Tap2 (Antigen peptide transporter 2) in Mus musculus

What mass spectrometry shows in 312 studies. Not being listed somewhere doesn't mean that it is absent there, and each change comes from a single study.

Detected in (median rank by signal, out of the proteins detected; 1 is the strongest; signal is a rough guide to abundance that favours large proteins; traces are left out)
- naive CD4+ T cells; no. 220 of 3500 (4 studies, 93 to 360)
- activated CD4+ T cells; no. 280 of 4600 (2 studies, 200 to 350)
- dendritic cells; no. 110 of 560 (1 study)
- naive CD8+ T cells; no. 380 of 4700 (2 studies, 370 to 390)
- cortical thymic epithelial cells; no. 300 of 2900 (1 study)
- spinal cord macrophages; no. 550 of 8400 (1 study)
- spleen B cells; no. 520 of 5900 (2 studies, 450 to 600)
- hepatocellular carcinoma tumor; no. 230 of 1100 (1 study)
- splenic CD4+ T cells; no. 290 of 1700 (1 study)
- MutuDC cells; no. 600 of 6400 (1 study)
- cytotoxic T cells; no. 640 of 6600 (5 studies, 310 to 690)
- T cells; no. 570 of 5100 (4 studies, 320 to 980)
- activated B cells; no. 730 of 7800 (2 studies, 540 to 930)
- marginal zone B cells; no. 600 of 4900 (1 study)
- splenic marginal zone B cells; no. 600 of 4900 (1 study)
- CD4+ T cells; no. 680 of 6100 (9 studies, middle half 510 to 740)
- Th2 cells; no. 760 of 7200 (2 studies, 570 to 950)
- AML cells; no. 720 of 5600 (1 study)
- splenic red pulp macrophages; no. 770 of 6400 (1 study)
- lung tumor; no. 720 of 5500 (1 study)
- liver endothelial cells; no. 630 of 4100 (1 study)
- B cells; no. 760 of 6000 (3 studies, 440 to 2200)
- natural killer cells; no. 680 of 4600 (2 studies, 620 to 750)
- CD8+ T cells; no. 840 of 6500 (14 studies, middle half 650 to 1100)
- T-cell blasts; no. 670 of 4100 (1 study)
- γδT17 cells; no. 830 of 6100 (1 study)
- activated splenocytes; no. 760 of 5000 (1 study)
- lymph node T cells; no. 960 of 7000 (1 study)
- hematopoietic progenitor cells; no. 940 of 6600 (1 study)
- Th17 cells; no. 800 of 4600 (2 studies, 610 to 990)
- thymus; no. 1100 of 7800 (3 studies, 890 to 1300)
- spleen; no. 1100 of 6300 (12 studies, middle half 560 to 2000)
- liver sinusoidal endothelial cells; no. 1100 of 6500 (1 study)
- GT1-7 cells; no. 840 of 3700 (1 study)
- bone marrow-derived dendritic cells (Mus musculus with Murine coronavirus); no. 740 of 2600 (1 study)
- bone marrow-derived macrophages; no. 1100 of 5600 (10 studies, middle half 930 to 1300)
- bone marrow inflammatory monocytes; no. 1200 of 6700 (1 study)
- lineage-negative bone marrow cells; no. 970 of 4000 (1 study)
- Hoxb8 progenitor cells; no. 1100 of 4800 (1 study)
- induced regulatory T cells; no. 950 of 3800 (1 study)
- peritoneal mast cells; no. 1100 of 4700 (1 study)
- bone marrow neutrophils; no. 990 of 4000 (3 studies, 900 to 1200)
- preosteoclasts; no. 1200 of 5600 (1 study)
- liver-recruited macrophages; no. 1100 of 4600 (1 study)
- gonadal white adipocytes; no. 1400 of 7600 (1 study)
- pericytes; no. 1200 of 5000 (1 study)
- kidney glomerulus; no. 1600 of 8800 (1 study)
- colon epithelium (Mus musculus with Citrobacter rodentium); no. 1400 of 6300 (1 study)
- peritoneal exudate cells; no. 1200 of 4700 (1 study)
- ileum; no. 1100 of 3800 (2 studies, 810 to 1400)
- bone marrow-derived dendritic cells; no. 980 of 2900 (2 studies, 880 to 1100)
- Hoxb8-derived neutrophils; no. 1200 of 3900 (1 study)
- bone marrow monocytes; no. 1300 of 4100 (1 study)
- activated T cells; no. 940 of 2300 (1 study)
- intestinal villus; no. 640 of 1000 (1 study)
- lung neutrophils; no. 1300 of 4000 (2 studies, 1100 to 1400)
- colon (Mus musculus with Citrobacter rodentium); no. 1400 of 4700 (1 study)
- subcutaneous adipose tissue; no. 1900 of 8700 (1 study)
- fetal liver HSPCs; no. 1200 of 3300 (1 study)
- subcutaneous white adipose tissue; no. 1600 of 6100 (3 studies, 680 to 2800)
- preMegE bone marrow progenitors; no. 1400 of 4200 (1 study)
- Hoxb8-FL cells; no. 1100 of 2600 (1 study)
- cultured microglia; no. 1800 of 7000 (1 study)
- osteoclasts; no. 1300 of 3400 (1 study)
- small intestine epithelium; no. 1500 of 4900 (1 study)
- cecal submucosal edema; no. 1000 of 2100 (1 study)
- dorsal root ganglion macrophages; no. 1000 of 1900 (1 study)
- forebrain; no. 2000 of 7600 (1 study)
- visceral adipose tissue; no. 2200 of 8700 (1 study)
- peritoneal macrophages; no. 2000 of 6800 (1 study)
- colon epithelial cells; no. 1800 of 5800 (4 studies, 1400 to 3000)
- glomerular endothelial cells; no. 1500 of 4000 (1 study)
- bone marrow pro/pre-B cells; no. 1600 of 4200 (1 study)
- hepatocytes; no. 2100 of 7100 (2 studies, 1700 to 2500)
- alveolar macrophages; no. 1600 of 4000 (1 study)
- jejunum; no. 2200 of 7600 (2 studies, 1400 to 3000)
- superior mesenteric artery; no. 1300 of 2400 (1 study)
- small intestine; no. 2000 of 6000 (2 studies, 1800 to 2200)
- blood myeloid cells; no. 2000 of 6000 (1 study)
- forearm bone; no. 2200 of 6400 (1 study)
- gastric epithelial cells; no. 1800 of 4400 (1 study)
- podocytes; no. 2000 of 5500 (2 studies, 1800 to 2200)
- calvaria; no. 1900 of 4600 (1 study)
- bone marrow; no. 2200 of 6200 (3 studies, 1800 to 2800)
- preCFU-E bone marrow progenitors; no. 1900 of 4400 (1 study)
- leukemia stem cells; no. 2200 of 6100 (2 studies, 1600 to 2800)
- ML-1 cells; no. 2300 of 7000 (1 study)
- kidney (Mus musculus with Mouse kidney parvovirus); no. 1300 of 2100 (1 study)
- J774A.1 cells; no. 2200 of 5900 (1 study)
- synovial fluid cells; no. 1600 of 3100 (1 study)
- lung; no. 2200 of 5700 (18 studies, middle half 1500 to 2500)
- glomeruli; no. 2800 of 9700 (1 study)
- intestinal epithelial cells; no. 2500 of 7300 (1 study)
- Ba/F3 cells; no. 2200 of 5300 (2 studies, 1800 to 2500)
- embryonic fibroblasts; no. 2600 of 7700 (5 studies, 2300 to 4400)
- colon; no. 1900 of 3900 (9 studies, middle half 1700 to 2000)
- BV-2 cells; no. 2700 of 8100 (1 study)
- pelvis; no. 2300 of 6100 (1 study)
- femur; no. 2400 of 6200 (1 study)
- blood basophils; no. 1900 of 3700 (1 study)
- intestine; no. 2500 of 6200 (2 studies)
- skin fibroblasts; no. 2300 of 5400 (1 study)
- brain endothelial cells; no. 2200 of 4900 (4 studies, 640 to 2600)
- sciatic nerve; no. 2700 of 7100 (2 studies, 1400 to 4000)
- epididymal white adipose tissue; no. 2600 of 6200 (3 studies, 970 to 2900)
- glomerulus; no. 2600 of 6100 (3 studies, 2600 to 4500)
- distal colon; no. 2600 of 6000 (1 study)
- cerebral microvessels; no. 1600 of 2300 (1 study)
- sublingual gland; no. 2100 of 3900 (1 study)
- macrophages; no. 2600 of 5500 (2 studies, 1700 to 3500)
- Y1 cells; no. 2000 of 3400 (1 study)
- proximal colon; no. 2700 of 5900 (1 study)
- liver; no. 2700 of 5700 (54 studies, middle half 2100 to 3200)
- fibroblasts; no. 2900 of 6400 (2 studies, 2300 to 3400)
- mesangial cells; no. 2100 of 3500 (1 study)
- muscle; no. 2200 of 3500 (1 study)
- microglia; no. 2900 of 6100 (8 studies, middle half 2300 to 3300)
- MH22a cells; no. 2900 of 6300 (1 study)
- brown adipose tissue; no. 2800 of 5300 (6 studies, 1900 to 3700)
- N9 microglia; no. 3100 of 6300 (1 study)
- gonadal adipose tissue; no. 3100 of 6400 (1 study)
- adipose tissue; no. 3200 of 6500 (1 study)
- RAW264.7 cells; no. 2900 of 5300 (3 studies, 1900 to 3000)
- submandibular gland; no. 2500 of 3900 (1 study)
- cortical astrocytes; no. 3300 of 6500 (1 study)
- immortalized macrophages; no. 2900 of 4900 (1 study)
- lung fibroblasts; no. 3500 of 7100 (1 study)
- pancreatic islets; no. 3200 of 5900 (5 studies, 1500 to 3500)
- thoracic aorta; no. 3700 of 7900 (1 study)
- cardiomyocytes; no. 3100 of 5500 (1 study)
- kidney; no. 3200 of 5800 (12 studies, middle half 2600 to 3500)
- heart; no. 3300 of 6000 (3 studies, 3000 to 3500)
- immortalized bone marrow-derived macrophages; no. 3100 of 5100 (1 study)
- hippocampus; no. 3300 of 5800 (2 studies, 3200 to 3500)
- bEnd.3 cells; no. 3200 of 5300 (2 studies, 2600 to 3800)
- Hepa 1-6 cells; no. 3900 of 7800 (1 study)
- heart left ventricle; no. 3200 of 5100 (2 studies, 3100 to 3400)
- calvarial osteoblasts; no. 3100 of 4800 (1 study)
- mast cells; no. 3700 of 6600 (1 study)
- stomach; no. 3900 of 7400 (2 studies, 3000 to 4800)
- Paneth cells; no. 3200 of 4600 (1 study)
- Paneth cells (Mus musculus with Salmonella enterica); no. 3200 of 4600 (1 study)
- mammary xenograft tumor (Homo sapiens with Mus musculus); no. 4400 of 8100 (1 study)
- NSC-34 cells; no. 3900 of 6300 (1 study)
- ovary; no. 4100 of 6900 (2 studies, 3200 to 4900)
- pancreas; no. 4400 of 7900 (1 study)
- large intestine; no. 4200 of 7300 (1 study)
- dorsal root ganglion; no. 4800 of 8800 (2 studies, 4300 to 5200)
- brain; no. 4600 of 8300 (2 studies, 3300 to 5900)
- Neuro-2a cells; no. 4400 of 7200 (2 studies, 4300 to 4500)
- blood progenitor cells; no. 4800 of 8300 (1 study)
- testis; no. 4600 of 7200 (1 study)
- IMG microglial cells; no. 4900 of 8100 (1 study)
- cortex; no. 4500 of 6700 (1 study)

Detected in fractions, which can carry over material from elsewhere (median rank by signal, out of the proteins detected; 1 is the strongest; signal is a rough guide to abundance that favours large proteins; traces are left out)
- splenic dendritic cells, intracellular compartment; no. 96 of 1500 (1 study)
- spleen, integral membranes; no. 120 of 2200 (1 study)
- intestine, integral membranes; no. 190 of 1900 (1 study)
- splenic dendritic cells, plasma membrane; no. 190 of 1400 (1 study)
- bone marrow, membranes; no. 570 of 8500 (1 study)
- lung, integral membranes; no. 350 of 2200 (1 study)
- GT1-7 cells, light organelle pellet; no. 480 of 3500 (1 study)
- Engelbreth-Holm-Swarm sarcoma, extracellular matrix; no. 400 of 1600 (1 study)
- GT1-7 cells, mitochondria; no. 620 of 3400 (1 study)
- heart, membranes; no. 600 of 2700 (1 study)
- bone marrow-derived dendritic cells, phagosomes; no. 550 of 2300 (1 study)
- T-cell blasts, exosomes; no. 650 of 3100 (1 study)
- T-cell blasts, T-cell immunological synaptosomes; no. 740 of 3300 (1 study)
- brain microvessels, microvascular fragments; no. 1200 of 9100 (1 study)
- mesothelial cells, membranes; no. 1100 of 6000 (1 study)
- J774 macrophages, light membranes; no. 800 of 3100 (1 study)

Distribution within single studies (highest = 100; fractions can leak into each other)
- liver 100, kidney 43, brain 29
- spleen 100, lung 30, thymus 28, kidney 4
- cultured microglia 100, BV-2 cells 56, microglia 33
- liver 100, kidney 54, brain 37
- small intestine 100, spleen 92, lung 84, bone marrow 60, down to kidney 20
- fractions of 4T1 cells: 2800 g pellet 100, blebbisomes 56, large extracellular vesicles 52, small extracellular vesicles 8

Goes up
- adipocyte-derived extracellular vesicles from epididymal white adipose tissue of male C57BL/6J mice, isolated by ultracentrifugation; obese vs lean mice, ultracentrifugation-isolated AdEVs: 2.2-fold (n=4)
- mouse Ba/F3 cells expressing FLT3-ITD with the insertion in the juxtamembrane domain; quizartinib (24 h) vs untreated: 1.7-fold (n=4)
- bone marrow-derived macrophages from mice; LPS (24 h) vs untreated, wild type: 2.2-fold (n=3)
- bone marrow-derived macrophages from mice; LPS (48 h) vs untreated, wild type: 2.7-fold (n=3)
- bone marrow-derived macrophages differentiated in vitro with M-CSF from C57BL/6J mice; LPS (10 ng/ml, 24 h) vs untreated: 2-fold (n=4)
- colon of adult C57BL/6 mice; DSS-induced colitis vs healthy control: 1.6-fold (n=2)
- isolated colonic epithelial cells of mice; Citrobacter rodentium infection (14 days) vs uninfected, in epithelial Dhps-deleted mice: 3.6-fold (n=3)
- EpCAM+ colonic epithelial cells sorted from distal colon of C57BL/6 mice; wild-type C. rodentium-attached cells (6 dpi) vs uninfected: 1.6-fold (n=3)
- EpCAM+ colonic epithelial cells sorted from distal colon of C57BL/6 mice; CRM12 C. rodentium-attached cells (6 dpi) vs uninfected: 1.4-fold (n=3)
- corpus callosum of mice; lysolecithin lesion at 7 dpi vs no injection: quantified only in 7 dpi (n=4)
- corpus callosum of mice; lysolecithin lesion at 14 dpi vs no injection: quantified only in 14 dpi (n=5)
- distal colon of mice; treated vs untreated: 2.8-fold (n=8)
- immortalized adult-derived mouse microglial (IMG) cells; LPS (24 h) vs untreated, in wild type cells: 3-fold (n=3)
- immortalized adult-derived mouse microglial (IMG) cells; LPS (24 h) vs untreated, in Kdm5b knockout cells: 1.8-fold (n=3)
- intestinal epithelial cells isolated from the colon of mice; wild-type Citrobacter rodentium infection vs uninfected: 2.3-fold (n=2)
- intestinal epithelial cells isolated from the colon of mice; infection with Citrobacter rodentium lacking Map and EspF vs uninfected: 2.2-fold (n=2)
- J774.2 mouse macrophage cells; Mycobacterium tuberculosis infection (MOI 5, 24 h) vs uninfected: 1.7-fold (n=3)
- kidney of adult mice; unilateral ureteral obstruction vs sham operation: quantified only in UUO (n=5)
- kidney of C57BL/6J mice; 4 weeks vs 1 week of age: 2.9-fold (n=10)
- kidney of adult male C57BL/6 mice; sepsis-associated acute kidney injury vs sepsis without kidney injury, both 24 h after LPS: 3.3-fold (n=6)
- kidney of mice with hepatocyte-specific Uox deletion and control mice; liver-specific Uox knockout vs control: 1.7-fold (n=6)
- leukemia stem cell-enriched GFP+Kit+ bone marrow cells from mice transplanted with LSK cells transduced with an oncogene; AML1-ETO-driven vs MLL-AF9-driven leukemia: 2-fold (n=4)
- liver of mice; CDAHFD vs regular chow: 1.7-fold (n=6)
- liver of mice fed a choline-deficient, L-amino acid-defined, high-fat diet; CGI-58 ASO vs control ASO, both on CDAHFD: 1.6-fold (n=6)
- liver of mice; HPRT1 DsiRNA lipid nanoparticles vs no lipid nanoparticles, wild type: 3.5-fold (n=3)
- liver of mice; HPRT1 DsiRNA lipid nanoparticles vs no lipid nanoparticles, LDLR knockout: 3.1-fold (n=3)
- liver of adult male C57BL/6J mice; high-fat diet vs normal chow diet: 2-fold (n=2)
- cytoplasmic fraction of livers from 3-month-old C57BL/6 mice; hepatocyte-specific Atg7 knockout vs control: 7.5-fold
- cytoplasmic fraction of livers from 3-month-old C57BL/6 mice; hepatocyte Atg7 knockout with p62 S351A vs control: 4.7-fold
- cytoplasmic fraction of livers from 3-month-old C57BL/6 mice; hepatocyte Atg7 knockout with p62 T352A vs control: 6.4-fold
- lung of adult male C57BL/6 mice; LPS vs saline control: 1.7-fold (n=3)
- mouse macrophages in culture; Neisseria OMVs (50 µg/mL, 24 h) vs PBS: 2.8-fold (n=3)
- macrophages differentiated in culture from mouse Hoxb8 progenitors with M-CSF; LPS (100 ng/ml, 24 h) vs untrained: 4.9-fold (n=4)
- macrophages differentiated in culture from mouse Hoxb8 progenitors with M-CSF; poly(I:C) (10 µg/ml, 24 h) vs untrained: 7.7-fold (n=4)
- cultured primary mouse mast cells; IL-4 and IL-33 vs untreated: 1.7-fold (n=4)
- cultured primary mouse mast cells; IgE, IL-4 and IL-33 vs untreated: 1.5-fold (n=4)
- CD11b-positive microglia isolated from cerebrum of mice; APP NL-G-F knock-in vs wild type, 12 months old: 1.8-fold (n=3)
- FACS-sorted microglia from brains of adult C57BL/6 mice; human P301L tau AAV vs control AAV, without prior alcohol: 2.1-fold (n=15)
- neural retina of mice at postnatal day 18; rd10 (vehicle-treated) vs normal C57BL/6J: quantified only in rd10 vehicle (n=4)
- pancreas of mice; cerulein-induced acute pancreatitis vs sham: 2.3-fold (n=6)
- pancreatic islets of female mice; beta-cell Vps41 knockout vs floxed control: 1.6-fold (n=3)
- proximal colon of mice; treated vs untreated: 2.5-fold (n=8)
- mouse RAW264.7 macrophage cell line; IFN-γ and LPS (24 h) vs untreated: 2.4-fold (n=3, technical repeats)
- phagosomes isolated from RAW264.7 mouse macrophages; IFN-γ activation vs resting: 8-fold (n=3)
- RAW264.7-Dox-Cas9 mouse macrophage cells with Cas9 induced by doxycycline; LPS vs untreated, in ROSA control knockout cells: 3-fold (n=3)
- retina of mice; Ddx41 KI/KI knock-in vs wild type: 2.1-fold (n=3)
- sorted male germ cells from mouse testis; round spermatids vs late diplotene spermatocytes: quantified only in Round spermatids (n=3)
- sciatic nerve of C57BL/6J mice; 14-week-old vs 4-week-old females: 1.6-fold (n=3)
- spleen of C57BL/6J mice; 4 weeks vs 1 week of age: 3.9-fold (n=10)

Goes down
- primary B cells from mouse lymph nodes; activated vs naive: 2-fold (n=3)
- B cells purified from lymph nodes of adult C57BL/6 mice; anti-IgM (40 h) vs naive: 2.4-fold (n=3)
- B cells purified from lymph nodes of adult C57BL/6 mice; anti-IgM + anti-CD40 (40 h) vs naive: 1.8-fold (n=3)
- B cells purified from lymph nodes of adult C57BL/6 mice; anti-IgM + anti-CD40 + IL-4 (40 h) vs naive: 1.6-fold (n=3)
- B cells purified from lymph nodes of adult C57BL/6 mice; anti-IgM + IL-4 (40 h) vs naive: 1.7-fold (n=3)
- mouse C3H10T1/2 cells; Acly shRNA knockdown vs control: 4.2-fold (n=3)
- CD8+ T cells from wild-type mice; CD3/CD28 stimulation for 48 h vs not stimulated, Foxk1 knockout: 1.6-fold (n=4)
- mouse embryonic stem cell-derived gastruloids; 96 h vs 0 h: quantified only in 0 h (n=3)
- mouse embryonic stem cell-derived gastruloids; 120 h vs 0 h: quantified only in 0 h (n=3)
- medium conditioned for 24 h by gonadal white adipose tissue adipocytes from high-fat-diet-fed mice; medium from Atg7 knockout adipocytes vs medium from wild type adipocytes, both on high-fat diet: 1.5-fold (n=4)
- immortalized adult-derived mouse microglial (IMG) cells; Kdm5b knockout pool vs wild type, both with LPS for 24 h: 2.5-fold (n=3)
- immortalized mouse macrophages (wild type); LPS (6 h) vs untreated: 4.3-fold (n=3)
- immortalized mouse macrophages (wild type); LPS (24 h) vs untreated: 2.2-fold (n=3)
- immortalized mouse macrophages with CRISPR MARCKS knockout; LPS (6 h) vs untreated, in MARCKS knockout cells: 3.7-fold (n=3)
- inguinal white adipose tissue of adult male C57BL/6J mice; high-fat diet-induced obesity vs chow-fed control: 2.1-fold (n=5)
- liver of BALB/c nude mice; SEKI melanoma xenograft cachexia vs tumour-free controls, females: 3.1-fold (n=2)
- liver of BALB/c nude mice; SEKI melanoma xenograft cachexia vs tumour-free controls, males: 3.8-fold (n=2)
- naive CD4+ T cells purified from spleens of mice; 24 h activation with anti-CD3/CD28 vs resting, young mice: 2.2-fold (n=3)
- subcutaneous white adipose tissue of male C57BL/6J mice; cold (5 °C) vs thermoneutral (30 °C), 3 weeks: 2-fold (n=5)

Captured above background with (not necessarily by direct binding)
- Strep-Tactin pull-downs from short-term expanded primary CD4+ T cells of mice; CD5-OST pull-down vs wild-type control pull-down, anti-CD3 and anti-CD4 stimulation for 30 s: 6.1-fold (n=3)
- Strep-Tactin pull-downs from short-term expanded primary CD4+ T cells of mice; CD5-OST pull-down vs wild-type control pull-down, anti-CD3 and anti-CD4 stimulation for 120 s: 8.2-fold (n=3)
- Strep-Tactin pull-downs from short-term expanded primary CD4+ T cells of mice; CD5-OST pull-down vs wild-type control pull-down, anti-CD3 and anti-CD4 stimulation for 300 s: 3.4-fold (n=3)
- Strep-Tactin pull-downs from primary CD4+ T cells of mice; CD2-OST pull-down vs untagged wild-type control, non-stimulated: 5.5-fold (n=3)

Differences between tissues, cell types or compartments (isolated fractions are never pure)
- Mus musculus; isolated brain endothelial cells vs full brain tissue: 60-fold higher (n=4)
- Mus musculus; dorsal spinal cord vs dorsal root ganglia: 6.9-fold lower (n=6)
- Mus musculus; kidney vs brain: 1.5-fold higher (n=2)
- Mus musculus; kidney vs brain: 1.4-fold higher (n=2)
- Mus musculus nuclear extract; kidney vs liver, ZT4: 3.5-fold lower (n=3)
- Mus musculus; liver vs brain: 3.4-fold higher (n=2)
- Mus musculus; liver vs brain: 2.7-fold higher (n=2)
- Mus musculus; lung vs kidney: 5.6-fold higher (n=3)
- Mus musculus nuclear extract; lung vs liver, ZT7: 2.8-fold higher (n=3)
- Mus musculus; mesangial cells vs endothelial cells: 2.3-fold lower (n=5)
- Mus musculus; pDC vs cDC1: 1.5-fold lower (n=4)
- Mus musculus; preCFU-E vs preMegE, both wild type: 1.6-fold lower (n=3)
- Mus musculus T-cell blasts; TIS vs parental cell lysate: 2.3-fold lower (n=3)
- Mus musculus T-cell blasts; exosomes vs parental cell lysate: 2.1-fold lower (n=3)
- Mus musculus; thymus vs spleen: 4-fold lower (n=3)